**Endocannabinoids and related lipid mediators in pulmonary artery of two-week-old lambs**

Pulmonary arteries were taken from two-week-old lambs born at low altitude, the normoxic controls of a gestational hypoxia model. A targeted LC-MS/MS panel quantified monoacylglycerols, N-acylethanolamines, N-acylglycines and nitrated fatty acids.

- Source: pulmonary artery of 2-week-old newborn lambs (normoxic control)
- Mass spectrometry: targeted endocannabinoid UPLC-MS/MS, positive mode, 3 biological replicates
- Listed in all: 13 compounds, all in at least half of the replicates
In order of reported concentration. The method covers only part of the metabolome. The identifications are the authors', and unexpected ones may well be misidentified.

| Rank | Name | Seen in |
| --- | --- | --- |
| 1 | MG 18:1 | 3/3 |
| 2 | MG 20:4 | 3/3 |
| 3 | MG 18:2 | 3/3 |
| 4 | NAE 18:1 | 3/3 |
| 5 | NAE 20:4 | 3/3 |
| 6 | NAGly 20:4 | 3/3 |
| 7 | NAE 18:2 | 3/3 |
| 8 | NAE 22:6 | 3/3 |
| 9 | 9-Nitrooleic acid | 3/3 |
| 10 | NAE 18:3 | 3/3 |
| 11 | NAE 20:3 | 3/3 |
| 12 | NAE 22:4 | 3/3 |
| 13 | 10-Nitrolinoleic acid | 2/3 |

Monoacylglycerols lead the list. In this newborn vessel, a broad set of N-acylethanolamines was also quantified, including anandamide (arachidonoyl ethanolamide).